**TCDM_09350 ATP-dependent Clp protease subunit in Trypanosoma cruzi**

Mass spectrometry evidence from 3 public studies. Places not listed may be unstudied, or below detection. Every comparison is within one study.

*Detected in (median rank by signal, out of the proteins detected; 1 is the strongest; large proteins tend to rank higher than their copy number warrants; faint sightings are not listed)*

cultured cells (Trypanosoma cruzi with Rattus norvegicus); no. 26 of 3100 (1 study)
cultured cells; no. 240 of 3200 (3 studies, 160 to 650)
cultured cells; no. 580 of 1900 (1 study)

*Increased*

Trypanosoma cruzi Sylvio X10 metacyclic trypomastigotes purified from culture vs Trypanosoma cruzi Sylvio X10 epimastigotes from axenic culture | metacyclic trypomastigotes vs epimastigotes | 1.3× (n=4)
Trypanosoma cruzi Sylvio X10 amastigotes purified from infected H9-C2 cardiomyocyte cultures vs Trypanosoma cruzi Sylvio X10 epimastigotes from axenic culture | amastigotes vs epimastigotes | 3.2× (n=4)